## NmrA-like family domain-containing protein 1 (NMRAL1) in Bos taurus [Q0VCN1]

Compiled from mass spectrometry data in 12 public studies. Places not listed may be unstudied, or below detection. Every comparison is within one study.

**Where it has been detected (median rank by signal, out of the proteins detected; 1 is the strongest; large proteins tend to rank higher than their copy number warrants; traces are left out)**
• submandibular gland; no. 470 of 3100 (1 study)
• rumen epithelium; no. 500 of 3000 (1 study)
• MDBK cells; no. 610 of 3100 (1 study)
• MDBK cells (Bos taurus with Caprine alphaherpesvirus 1); no. 610 of 3100 (1 study)
• kidney; no. 800 of 5200 (1 study)
• liver; no. 300 of 720 (1 study)
• arcuate nucleus; no. 1100 of 4300 (1 study)
• testis; no. 1200 of 4400 (1 study)
• anterior pituitary; no. 1100 of 3800 (1 study)
• cumulus cells; no. 870 of 2100 (1 study)
• myoblasts; no. 3000 of 4800 (1 study)

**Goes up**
• estrous cycle day 8-12 vs day 5-7, in corpus luteum of German Fleckvieh dairy cows: 2.5-fold (n=8)
• heat inactivation after EV depletion vs no heat inactivation, in small extracellular vesicles isolated by ultracentrifugation from foetal bovine serum: 2.6-fold (n=3)
• heat inactivation after EV depletion vs heat inactivation before EV depletion, in small extracellular vesicles isolated by ultracentrifugation from foetal bovine serum: 2.5-fold (n=3)
• conventional differentiation medium vs undifferentiated myoblasts in myoblast medium, in primary bovine myoblast lines derived from skeletal muscle and expanded in culture: 1.4-fold (n=2)